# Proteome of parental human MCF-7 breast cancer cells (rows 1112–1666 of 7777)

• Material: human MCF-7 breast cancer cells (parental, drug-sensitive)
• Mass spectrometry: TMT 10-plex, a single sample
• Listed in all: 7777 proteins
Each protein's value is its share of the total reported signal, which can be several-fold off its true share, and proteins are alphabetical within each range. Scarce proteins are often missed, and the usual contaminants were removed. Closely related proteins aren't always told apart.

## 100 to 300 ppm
gene,name
AARS2,"Alanine--tRNA ligase, mitochondrial"
ABCC1,Multidrug resistance-associated protein 1
ABHD11,sn-1-specific diacylglycerol lipase ABHD11
ACAA1,"3-ketoacyl-CoA thiolase, peroxisomal"
ACACA,Acetyl-CoA carboxylase 1
ACADSB,"Short/branched chain specific acyl-CoA dehydrogenase, mitochondrial"
ACBD5,Acyl-CoA-binding domain-containing protein 5
ACSF2,"Medium-chain acyl-CoA ligase ACSF2, mitochondrial"
ADH5,Alcohol dehydrogenase class-3
AGK,"Acylglycerol kinase, mitochondrial"
AK4,"Adenylate kinase 4, mitochondrial"
AKT1,RAC-alpha serine/threonine-protein kinase
ALCAM,CD166 antigen
ALDH1B1,"Aldehyde dehydrogenase X, mitochondrial"
ALDH9A1,4-trimethylaminobutyraldehyde dehydrogenase
ALDOC,Fructose-bisphosphate aldolase C
ANK3,Ankyrin-3
AP1M2,AP-1 complex subunit mu-2
AP2B1,AP-2 complex subunit beta
AP2M1,AP-2 complex subunit mu
AP3B1,AP-3 complex subunit beta-1
AP3D1,AP-3 complex subunit delta-1
APEH,Acylamino-acid-releasing enzyme
ARFGEF2,Brefeldin A-inhibited guanine nucleotide-exchange protein 2
ARHGDIA,Rho GDP-dissociation inhibitor 1
ARID1A,AT-rich interactive domain-containing protein 1A
ARPC4,Actin-related protein 2/3 complex subunit 4
ASH2L,Set1/Ash2 histone methyltransferase complex subunit ASH2
ASL,Argininosuccinate lyase
ASPH,Aspartyl/asparaginyl beta-hydroxylase
ATP5F1E,"ATP synthase F(1) complex subunit epsilon, mitochondrial"
ATP5ME,"ATP synthase F(0) complex subunit e, mitochondrial"
ATP5MG,"ATP synthase F(0) complex subunit g, mitochondrial"
ATP5PF,"ATP synthase peripheral stalk subunit F6, mitochondrial"
ATP6V1C1,V-type proton ATPase subunit C 1
ATRX,Transcriptional regulator ATRX
ATXN2L,Ataxin-2-like protein
BAG3,BAG family molecular chaperone regulator 3
BAG6,BCL2-associated athanogene 6
BCAS2,Pre-mRNA-splicing factor SPF27
BCAT2,"Branched-chain-amino-acid aminotransferase, mitochondrial"
BCL2L2-PABPN1,BCL2L2-PABPN1 readthrough
BDH1,"D-beta-hydroxybutyrate dehydrogenase, mitochondrial"
BLVRB,Flavin reductase (NADPH)
BRD2,Bromodomain-containing protein 2
BRIX1,Ribosome biogenesis protein BRX1 homolog
BUB3,Mitotic checkpoint protein BUB3
CA12,Carbonic anhydrase 12
CA2,Carbonic anhydrase 2
CARS1,"Cysteine--tRNA ligase, cytoplasmic"
CBR1,Carbonyl reductase [NADPH] 1
CC2D1A,Coiled-coil and C2 domain-containing protein 1A
CCDC124,Coiled-coil domain-containing protein 124
CCDC6,Coiled-coil domain-containing protein 6
CCDC86,Coiled-coil domain-containing protein 86
CD44,CD44 antigen
CD55,Complement decay-accelerating factor
CDK13,Cyclin-dependent kinase 13
CDK5RAP3,CDK5 regulatory subunit-associated protein 3
CERS2,Ceramide synthase 2
CHD2,Chromodomain-helicase-DNA-binding protein 2
CHD8,Chromodomain-helicase-DNA-binding protein 8
CHID1,Chitinase domain-containing protein 1
CHLSN,Protein cholesin
CHP1,Calcineurin B homologous protein 1
CHTOP,Chromatin target of PRMT1 protein
CISD2,CDGSH iron-sulfur domain-containing protein 2
CLCC1,Chloride channel CLIC-like protein 1
CLINT1,Clathrin interactor 1
CLIP1,CAP-Gly domain-containing linker protein 1
CLPP,"ATP-dependent Clp protease proteolytic subunit, mitochondrial"
CLTA,Clathrin light chain A
CLTB,Clathrin light chain B
CNBP,CCHC-type zinc finger nucleic acid binding protein
CNDP2,Cytosolic non-specific dipeptidase
CNP,"2',3'-cyclic-nucleotide 3'-phosphodiesterase"
CNPY3,Protein canopy homolog 3
COA7,Cytochrome c oxidase assembly factor 7
COG1,Conserved oligomeric Golgi complex subunit 1
COIL,Coilin
COMT,Catechol O-methyltransferase
COPG2,Coatomer subunit gamma-2
COPS4,COP9 signalosome complex subunit 4
CORO1B,Coronin-1B
CPSF7,Cleavage and polyadenylation specificity factor subunit 7
CRYZ,Quinone oxidoreductase
CSNK2A1,Casein kinase II subunit alpha
CTNNBL1,Beta-catenin-like protein 1
CUL2,Cullin-2
CUL3,Cullin-3
CYB5R1,NADH-cytochrome b5 reductase 1
CYB5R3,NADH-cytochrome b5 reductase 3
CYP51A1,Lanosterol 14-alpha demethylase
CYRIB,CYFIP-related Rac1 interactor B
DAP3,Small ribosomal subunit protein mS29
DBN1,Drebrin
DCAF7,DDB1- and CUL4-associated factor 7
DCTN2,Dynactin subunit 2
DDAH2,Putative hydrolase DDAH2
DDX31,ATP-dependent DNA helicase DDX31
DDX41,Probable ATP-dependent RNA helicase DDX41
DDX47,Probable ATP-dependent RNA helicase DDX47
DDX50,ATP-dependent RNA helicase DDX50
DDX56,Probable ATP-dependent RNA helicase DDX56
DHCR7,7-dehydrocholesterol reductase
DHRS4,Dehydrogenase/reductase SDR family member 4
DHX29,ATP-dependent RNA helicase DHX29
DHX36,ATP-dependent DNA/RNA helicase DHX36
DHX38,Pre-mRNA-splicing factor ATP-dependent RNA helicase PRP16
DHX8,ATP-dependent RNA helicase DHX8
DIABLO,Diablo IAP-binding mitochondrial protein
DNAJA3,"DnaJ homolog subfamily A member 3, mitochondrial"
DNAJB1,DnaJ homolog subfamily B member 1
DNAJC11,DnaJ homolog subfamily C member 11
DNAJC13,DnaJ homolog subfamily C member 13
DNAJC3,DnaJ homolog subfamily C member 3
DNAJC7,DnaJ homolog subfamily C member 7
DNAJC8,DnaJ homolog subfamily C member 8
DNM1L,Dynamin-1-like protein
DNPEP,Aspartyl aminopeptidase
DNTTIP2,Deoxynucleotidyltransferase terminal-interacting protein 2
DPM1,Dolichol-phosphate mannosyltransferase subunit 1
DSTN,Destrin
DUS4L-BCAP29,DUS4L-BCAP29 readthrough
DYNC1I2,Cytoplasmic dynein 1 intermediate chain 2
E9PSI1,Transmembrane 9 superfamily member
ECE1,Endothelin-converting enzyme 1
EHD1,EH domain-containing protein 1
EHMT1,Histone-lysine N-methyltransferase EHMT1
EHMT2,Histone-lysine N-methyltransferase EHMT2
EIF1AX,"Eukaryotic translation initiation factor 1A, X-chromosomal"
EIF2A,Eukaryotic translation initiation factor 2A
EIF2AK2,"Interferon-induced, double-stranded RNA-activated protein kinase"
EIF3D,Eukaryotic translation initiation factor 3 subunit D
EIF3F,Eukaryotic translation initiation factor 3 subunit F
EIF3H,Eukaryotic translation initiation factor 3 subunit H
EIF3J,Eukaryotic translation initiation factor 3 subunit J
EIF4H,Eukaryotic translation initiation factor 4H
EIF5,Eukaryotic translation initiation factor 5
ELAC2,ElaC homolog protein 2
ELAPOR1,Endosome/lysosome-associated apoptosis and autophagy regulator 1
EMC10,ER membrane protein complex subunit 10
EMC2,ER membrane protein complex subunit 2
EMC7,Endoplasmic reticulum membrane protein complex subunit 7
EMD,Emerin
ENAH,Protein enabled homolog
ERGIC1,Endoplasmic reticulum-Golgi intermediate compartment protein 1
ESF1,ESF1 homolog
ETFDH,"Electron transfer flavoprotein-ubiquinone oxidoreductase, mitochondrial"
EVPL,Envoplakin
EWSR1,RNA-binding protein EWS
EXD2,Exonuclease 3'-5' domain-containing protein 2
EXOC1,Exocyst complex component 1
EXOSC9,Exosome complex component RRP45
F11R,Junctional adhesion molecule A
F5H5P2,2-oxoisovalerate dehydrogenase subunit alpha
FAM136A,Protein FAM136A
FAM162A,Protein FAM162A
FAM3C,Protein FAM3C
FDFT1,Squalene synthase
FKBP3,Peptidyl-prolyl cis-trans isomerase FKBP3
FKBP5,Peptidyl-prolyl cis-trans isomerase FKBP5
FKBP9,Peptidyl-prolyl cis-trans isomerase FKBP9
FN1,Fibronectin
FUNDC2,FUN14 domain-containing protein 2
FYTTD1,UAP56-interacting factor
G3BP1,Ras GTPase-activating protein-binding protein 1
GAA,Lysosomal alpha-glucosidase
GADD45GIP1,Large ribosomal subunit protein mL64
GALK1,Galactokinase
GALNT2,Polypeptide N-acetylgalactosaminyltransferase 2
GALNT6,Polypeptide N-acetylgalactosaminyltransferase 6
GALNT7,N-acetylgalactosaminyltransferase 7
GAPVD1,GTPase-activating protein and VPS9 domain-containing protein 1
GCC2,GRIP and coiled-coil domain-containing protein 2
GCDH,"Glutaryl-CoA dehydrogenase, mitochondrial"
GDI1,Rab GDP dissociation inhibitor alpha
GET4,Golgi to ER traffic protein 4 homolog
GGCT,Gamma-glutamylcyclotransferase
GGH,Gamma-glutamyl hydrolase
GHITM,Growth hormone-inducible transmembrane protein
GIGYF2,GRB10-interacting GYF protein 2
GLA,Alpha-galactosidase A
GLO1,Lactoylglutathione lyase
GLOD4,Glyoxalase domain-containing protein 4
GLRX3,Glutaredoxin-3
GLS,"Glutaminase kidney isoform, mitochondrial"
GNAI3,Guanine nucleotide-binding protein G(i) subunit alpha-3
GNB2,Guanine nucleotide-binding protein G(I)/G(S)/G(T) subunit beta-2
GOLGA3,Golgin subfamily A member 3
GPATCH4,G patch domain-containing protein 4
GRHL2,Grainyhead-like protein 2 homolog
GRSF1,G-rich sequence factor 1
GSTO1,Glutathione S-transferase omega-1
GTF3C3,General transcription factor 3C polypeptide 3
GTF3C4,General transcription factor 3C polypeptide 4
GUSB,Beta-glucuronidase
H1-3,Histone H1.3
HACD3,Very-long-chain (3R)-3-hydroxyacyl-CoA dehydratase 3
HDGFL2,Hepatoma-derived growth factor-related protein 2
HGS,Hepatocyte growth factor-regulated tyrosine kinase substrate
HIBADH,"3-hydroxyisobutyrate dehydrogenase, mitochondrial"
HIBCH,"3-hydroxyisobutyryl-CoA hydrolase, mitochondrial"
HINT2,Adenosine 5'-monophosphoramidase HINT2
HIP1R,Huntingtin-interacting protein 1-related protein
HK2,Hexokinase-2
HMGA1,High mobility group protein HMG-I/HMG-Y
HMGCL,"Hydroxymethylglutaryl-CoA lyase, mitochondrial"
HRAS,GTPase HRas
HSD17B12,Very-long-chain 3-oxoacyl-CoA reductase
HSDL1,Inactive hydroxysteroid dehydrogenase-like protein 1
HSPA4L,Heat shock 70 kDa protein 4L
HTT,Huntingtin
IDH3B,"Isocitrate dehydrogenase [NAD] subunit beta, mitochondrial"
IGF2BP1,Insulin-like growth factor 2 mRNA-binding protein 1
IKBIP,Inhibitor of nuclear factor kappa-B kinase-interacting protein
INTS1,Integrator complex subunit 1
IPO4,Importin-4
IPO7,Importin-7
ISOC1,Isochorismatase domain-containing protein 1
ISY1,Pre-mRNA-splicing factor ISY1 homolog
ITGB4,Integrin beta-4
KDM3B,Lysine-specific demethylase 3B
KIF14,Kinesin-like protein KIF14
KMT2A,Histone-lysine N-methyltransferase 2A
KPNA1,Importin subunit alpha-5
KYNU,Kynureninase
LACTB,"Serine beta-lactamase-like protein LACTB, mitochondrial"
LAMA5,Laminin subunit alpha-5
LAMB2,Laminin subunit beta-2
LARP4B,La-related protein 4B
LARP7,La-related protein 7
LAS1L,Ribosomal biogenesis protein LAS1L
LBR,Delta(14)-sterol reductase LBR
LDHB,L-lactate dehydrogenase B chain
LEMD2,LEM domain-containing protein 2
LGALS1,Galectin-1
LGALS3BP,Galectin-3-binding protein
LIG1,DNA ligase 1
LMAN1,Protein ERGIC-53
LOC127814297,RNA-binding protein 27
LSG1,Large subunit GTPase 1 homolog
LSM14B,Protein LSM14 homolog B
LSM6,U6 snRNA-associated Sm-like protein LSm6
MACROH2A2,Core histone macro-H2A.2
MAD1L1,Mitotic spindle assembly checkpoint protein MAD1
MAGED2,Melanoma-associated antigen D2
MAP2K2,Dual specificity mitogen-activated protein kinase kinase 2
MAPRE1,Microtubule-associated protein RP/EB family member 1
MARCKSL1,MARCKS-related protein
MAT2A,S-adenosylmethionine synthase isoform type-2
MBOAT7,Membrane-bound acylglycerophosphatidylinositol O-acyltransferase MBOAT7
MCCC1,"Methylcrotonoyl-CoA carboxylase subunit alpha, mitochondrial"
MDC1,Mediator of DNA damage checkpoint protein 1
ME1,NADP-dependent malic enzyme
MECP2,Methyl-CpG-binding protein 2
MEPCE,7SK snRNA methylphosphate capping enzyme
MESD,LRP chaperone MESD
MFAP1,Microfibrillar-associated protein 1
MIA2,Melanoma inhibitory activity protein 2
MIPEP,Mitochondrial intermediate peptidase
MOGS,Mannosyl-oligosaccharide glucosidase
MORC2,ATPase MORC2
MPHOSPH10,U3 small nucleolar ribonucleoprotein protein MPP10
MRM3,"rRNA methyltransferase 3, mitochondrial"
MRPL1,Large ribosomal subunit protein uL1m
MRPL11,Large ribosomal subunit protein uL11m
MRPL15,Large ribosomal subunit protein uL15m
MRPL19,Large ribosomal subunit protein bL19m
MRPL24,Large ribosomal subunit protein uL24m
MRPL28,"39S ribosomal protein L28, mitochondrial"
MRPL37,Large ribosomal subunit protein mL37
MRPL38,Large ribosomal subunit protein mL38
MRPL44,Large ribosomal subunit protein mL44
MRPS23,Small ribosomal subunit protein mS23
MRPS27,Small ribosomal subunit protein mS27
MRPS7,Small ribosomal subunit protein uS7m
MSI2,RNA-binding protein Musashi homolog 2
MSN,Moesin
MTCH1,Mitochondrial carrier homolog 1
MTCH2,Mitochondrial carrier homolog 2
MTHFD2,Methenyltetrahydrofolate cyclohydrolase
MTIF2,"Translation initiation factor IF-2, mitochondrial"
MTPAP,"Poly(A) RNA polymerase, mitochondrial"
MYDGF,Myeloid-derived growth factor
MYEF2,Myelin expression factor 2
MYO18A,Unconventional myosin-XVIIIa
MYO1D,Unconventional myosin-Id
MYO5A,Unconventional myosin-Va
NAP1L1,Nucleosome assembly protein 1-like 1
NAPG,Gamma-soluble NSF attachment protein
NBAS,NBAS subunit of NRZ tethering complex
NCAPD2,Condensin complex subunit 1
NCBP3,Nuclear cap-binding protein subunit 3
NDUFAF2,NADH dehydrogenase [ubiquinone] 1 alpha subcomplex assembly factor 2
NDUFB10,Complex I-PDSW
NDUFB6,NADH dehydrogenase [ubiquinone] 1 beta subcomplex subunit 6
NDUFC2,NADH dehydrogenase [ubiquinone] 1 subunit C2
NDUFV3,"NADH dehydrogenase [ubiquinone] flavoprotein 3, mitochondrial"
NELFB,Negative elongation factor B
NELFE,Negative elongation factor E
NES,Nestin
NIBAN2,Protein Niban 2
NIFK,MKI67 FHA domain-interacting nucleolar phosphoprotein
NIPSNAP2,Protein NipSnap homolog 2
NIT2,Omega-amidase NIT2
NMD3,60S ribosomal export protein NMD3
NOL10,Nucleolar protein 10
NOL6,Nucleolar protein 6
NOL8,Nucleolar protein 8
NOP14,Nucleolar protein 14
NPLOC4,Nuclear protein localization protein 4 homolog
NSD2,Histone-lysine N-methyltransferase NSD2
NT5C3A,5'-nucleotidase
NUDCD1,NudC domain-containing protein 1
NUP160,Nuclear pore complex protein Nup160
NUP188,Nucleoporin NUP188
NUP214,Nuclear pore complex protein Nup214
NUP54,Nucleoporin p54
NUP62,Nuclear pore glycoprotein p62
OGA,Protein O-GlcNAcase
OGT,UDP-N-acetylglucosamine--peptide N-acetylglucosaminyltransferase 110 kDa subunit
OLA1,Obg-like ATPase 1
OS9,Protein OS-9
OSBPL8,Oxysterol-binding protein-related protein 8
OXA1L,Mitochondrial inner membrane protein OXA1L
PABPC4,Polyadenylate-binding protein 4
PAF1,RNA polymerase II-associated factor 1 homolog
PAK1IP1,p21-activated protein kinase-interacting protein 1
PAPSS1,Bifunctional 3'-phosphoadenosine 5'-phosphosulfate synthase 1
PAPSS2,Bifunctional 3'-phosphoadenosine 5'-phosphosulfate synthase 2
PCCA,"Propionyl-CoA carboxylase alpha chain, mitochondrial"
PCMT1,Protein-L-isoaspartate(D-aspartate) O-methyltransferase
PDCD6,Programmed cell death protein 6
PDK3,"[Pyruvate dehydrogenase (acetyl-transferring)] kinase isozyme 3, mitochondrial"
PDPR,"Pyruvate dehydrogenase phosphatase regulatory subunit, mitochondrial"
PFDN2,Prefoldin subunit 2
PFKM,"ATP-dependent 6-phosphofructokinase, muscle type"
PFN2,Profilin
PGM2,Phosphopentomutase
PIGT,GPI transamidase component PIG-T
PKP3,Plakophilin-3
PLIN3,Perilipin-3
PLOD2,Procollagen-lysine 5-dioxygenase
PLRG1,Pleiotropic regulator 1
PLXNB2,Plexin-B2
PNP,Purine nucleoside phosphorylase
POLR1E,DNA-directed RNA polymerase I subunit RPA49
POTEF,POTE ankyrin domain family member F
PPIE,Peptidyl-prolyl cis-trans isomerase E
PPIG,Peptidyl-prolyl cis-trans isomerase G
PPIH,Peptidyl-prolyl cis-trans isomerase
PPIL1,Peptidyl-prolyl cis-trans isomerase-like 1
PPP1R9B,Neurabin-2
PPP2CB,Serine/threonine-protein phosphatase 2A catalytic subunit beta isoform
PPP4R3A,Serine/threonine-protein phosphatase 4 regulatory subunit 3A
PPP5C,Serine/threonine-protein phosphatase
PPWD1,Peptidylprolyl isomerase domain and WD repeat-containing protein 1
PRC1,Protein regulator of cytokinesis 1
PREP,Prolyl endopeptidase
PRKAR1A,cAMP-dependent protein kinase type I-alpha regulatory subunit
PRKCD,Protein kinase C delta type
PRPF31,U4/U6 small nuclear ribonucleoprotein Prp31
PRRC2A,Protein PRRC2A
PSMA2,Proteasome subunit alpha type-2
PSMB2,Proteasome subunit beta type-2
PSMB4,Proteasome subunit beta type-4
PSMB7,Proteasome subunit beta type-7
PSMD14,26S proteasome non-ATPase regulatory subunit 14
PSMD5,26S proteasome non-ATPase regulatory subunit 5
PSME2,Proteasome activator complex subunit 2
PSME3,Proteasome activator complex subunit 3
PTCD3,Small ribosomal subunit protein mS39
PTGES3,Prostaglandin E synthase 3
PTPN11,Tyrosine-protein phosphatase non-receptor type 11
PTPN23,Tyrosine-protein phosphatase non-receptor type 23
PTPRF,Receptor-type tyrosine-protein phosphatase F
PTRH2,Aminoacyl-tRNA hydrolase
PUS1,Pseudouridylate synthase 1 homolog
PWP1,Periodic tryptophan protein 1 homolog
PYCR2,Pyrroline-5-carboxylate reductase 2
QSOX2,Sulfhydryl oxidase 2
RAB13,Ras-related protein Rab-13
RAB21,Ras-related protein Rab-21
RAB5C,Ras-related protein Rab-5C
RAB8A,Ras-related protein Rab-8A
RABGAP1,Rab GTPase-activating protein 1
RAE1,mRNA export factor RAE1
RALA,Ras-related protein Ral-A
RAP2C,Ras-related protein Rap-2c
RAVER1,Ribonucleoprotein PTB-binding 1
RBBP5,Retinoblastoma-binding protein 5
RBBP6,E3 ubiquitin-protein ligase RBBP6
RBM12,RNA-binding protein 12
RBM19,Probable RNA-binding protein 19
RBM22,Pre-mRNA-splicing factor RBM22
RBM34,RNA-binding protein 34
RCL1,RNA 3'-terminal phosphate cyclase-like protein
RDH11,Retinol dehydrogenase 11
RECQL,ATP-dependent DNA helicase Q1
RETSAT,"All-trans-retinol 13,14-reductase"
RFC4,Replication factor C subunit 4
RHOT2,Mitochondrial Rho GTPase 2
RIDA,2-iminobutanoate/2-iminopropanoate deaminase
RMDN1,Regulator of microtubule dynamics protein 1
RMDN3,Regulator of microtubule dynamics protein 3
RMND1,Required for meiotic nuclear division protein 1 homolog
RNH1,Ribonuclease inhibitor
RNPEP,Aminopeptidase B
RNPS1,RNA-binding protein with serine-rich domain 1
RO60,RNA-binding protein RO60
ROCK2,Rho-associated protein kinase 2
RPF2,Ribosome production factor 2 homolog
RPL27A,Large ribosomal subunit protein uL15
RPL35,Large ribosomal subunit protein uL29
RPL37A,Large ribosomal subunit protein eL43
RPRD2,Regulation of nuclear pre-mRNA domain-containing protein 2
RPS21,Small ribosomal subunit protein eS21
RPS23,Small ribosomal subunit protein uS12
RPS24,40S ribosomal protein S24
RPS26,Small ribosomal subunit protein eS26
RRP9,U3 small nucleolar RNA-interacting protein 2
S100A8,Protein S100-A8
SACM1L,Phosphatidylinositol-3-phosphatase SAC1
SARS2,Seryl-tRNA synthetase
SBDS,Ribosome maturation protein SBDS
SCAMP3,Secretory carrier-associated membrane protein 3
SCARB2,Lysosome membrane protein 2
SCCPDH,Saccharopine dehydrogenase-like oxidoreductase
SCFD1,Sec1 family domain-containing protein 1
SCPEP1,Retinoid-inducible serine carboxypeptidase
SDAD1,Protein SDA1 homolog
SDF4,45 kDa calcium-binding protein
SEC13,Protein SEC13 homolog
SEC16A,Protein transport protein Sec16A
SEC23A,Protein transport protein SEC23
SEC23B,Protein transport protein Sec23B
SEC62,Translocation protein SEC62
SEH1L,Nucleoporin SEH1
SEL1L,Protein sel-1 homolog 1
SELENBP1,Methanethiol oxidase
SERPINB6,Serpin B6
SF3B6,Splicing factor 3B subunit 6
SGPL1,Sphingosine-1-phosphate lyase 1
SHTN1,Shootin-1
SKIC3,Superkiller complex protein 3
SKP1,S-phase kinase-associated protein 1
SLC27A4,Long-chain fatty acid transport protein 4
SLC35B2,Adenosine 3'-phospho 5'-phosphosulfate transporter 1
SLC44A2,Choline transporter-like protein 2
SLC4A1AP,Kanadaptin
SLC7A5,Large neutral amino acids transporter small subunit 1
SMPD4,Sphingomyelin phosphodiesterase 4
SNRNP40,U5 small nuclear ribonucleoprotein 40 kDa protein
SNX2,Sorting nexin-2
SNX6,Sorting nexin-6
SOD1,Superoxide dismutase [Cu-Zn]
SPAG9,C-Jun-amino-terminal kinase-interacting protein 4
SPCS3,Signal peptidase complex subunit 3
SPEN,Msx2-interacting protein
SPINT2,Kunitz-type protease inhibitor 2
SPR,Sepiapterin reductase
SPTLC1,Serine palmitoyltransferase 1
SQOR,"Sulfide:quinone oxidoreductase, mitochondrial"
SREK1,Splicing regulatory glutamine/lysine-rich protein 1
SRFBP1,Serum response factor-binding protein 1
SRI,Sorcin
SRP9,Signal recognition particle 9 kDa protein
SRRM1,Serine/arginine repetitive matrix protein 1
SRSF11,Serine/arginine-rich splicing factor 11
SRSF5,Serine/arginine-rich splicing factor 5
SSR4,Translocon-associated protein subunit delta
STARD10,START domain-containing protein 10
STRAP,Serine-threonine kinase receptor-associated protein
STRBP,Spermatid perinuclear RNA-binding protein
STUB1,E3 ubiquitin-protein ligase CHIP
STXBP3,Syntaxin-binding protein 3
SUCLG1,"Succinate--CoA ligase [ADP/GDP-forming] subunit alpha, mitochondrial"
SUGP2,SURP and G-patch domain-containing protein 2
SUMO3,Small ubiquitin-related modifier 3
SUPV3L1,"ATP-dependent RNA helicase SUPV3L1, mitochondrial"
SURF6,Surfeit locus protein 6
SYTL2,Synaptotagmin-like protein 2
TARDBP,TAR DNA-binding protein 43
TASOR,Protein TASOR
TATDN1,Deoxyribonuclease TATDN1
TBCA,Tubulin-specific chaperone A
TCEA1,Transcription elongation factor A protein 1
TEX10,Testis-expressed protein 10
TEX2,Testis-expressed protein 2
THEM6,Protein THEM6
THNSL1,Threonine synthase-like 1
TIAL1,Nucleolysin TIAR
TIMM13,Mitochondrial import inner membrane translocase subunit Tim13
TIMM50,Mitochondrial import inner membrane translocase subunit TIM50
TJP1,Tight junction protein ZO-1
TJP2,Tight junction protein 2
TLK2,Serine/threonine-protein kinase tousled-like 2
TMED4,Transmembrane emp24 domain-containing protein 4
TMED7,Transmembrane emp24 domain-containing protein 7
TMTC3,Protein O-mannosyl-transferase TMTC3
TNPO1,Transportin-1
TP53BP1,TP53-binding protein 1
TPD52,Tumor protein D52
TPD52L1,Tumor protein D53
TPX2,Targeting protein for Xklp2
TRA2A,Transformer-2 protein homolog alpha
TRNT1,"CCA tRNA nucleotidyltransferase 1, mitochondrial"
TRPS1,Zinc finger transcription factor Trps1
TUBA4A,Tubulin alpha-4A chain
TUSC3,Tumor suppressor candidate 3
TWF1,Twinfilin-1
TXLNA,Alpha-taxilin
TXN,Thioredoxin
TXNRD1,Thioredoxin-disulfide reductase
UAP1,UDP-N-acetylhexosamine pyrophosphorylase
UBA6,Ubiquitin-like modifier-activating enzyme 6
UBAP2L,Ubiquitin-associated protein 2-like
UBE2I,SUMO-conjugating enzyme UBC9
UBE2M,NEDD8-conjugating enzyme Ubc12
UBQLN4,Ubiquilin-4
UFD1,Ubiquitin recognition factor in ER-associated degradation protein 1
UHRF1,RING-type E3 ubiquitin transferase
UMPS,Uridine 5'-monophosphate synthase
UQCRQ,Cytochrome b-c1 complex subunit 8
URB1,Nucleolar pre-ribosomal-associated protein 1
URB2,Unhealthy ribosome biogenesis protein 2 homolog
USP10,Ubiquitin carboxyl-terminal hydrolase 10
USP15,Ubiquitin carboxyl-terminal hydrolase 15
USP8,Ubiquitin carboxyl-terminal hydrolase 8
UTP11,Probable U3 small nucleolar RNA-associated protein 11
UTRN,Utrophin
VAT1,Synaptic vesicle membrane protein VAT-1 homolog
VBP1,Prefoldin subunit 3
VIRMA,Protein virilizer homolog
VPS35,Vacuolar protein sorting-associated protein 35
WASHC5,WASH complex subunit 5
WDHD1,WD repeat and HMG-box DNA-binding protein 1
WDR12,Ribosome biogenesis protein WDR12
WDR18,WD repeat-containing protein 18
WDR3,WD repeat-containing protein 3
WDR33,pre-mRNA 3' end processing protein WDR33
WDR5,WD repeat-containing protein 5
WDR82,WD repeat-containing protein 82
XAB2,Pre-mRNA-splicing factor SYF1
XPC,DNA repair protein complementing XP-C cells
YARS2,"Tyrosine--tRNA ligase, mitochondrial"
YTHDC1,YTH domain-containing protein 1
YY1,Transcriptional repressor protein YY1
ZC3H14,Zinc finger CCCH domain-containing protein 14
ZC3HAV1,Zinc finger CCCH-type antiviral protein 1
ZMAT2,Zinc finger matrin-type protein 2
ZMYM2,Zinc finger MYM-type protein 2
ZNF512B,Zinc finger protein 512B
ZNF687,Zinc finger protein 687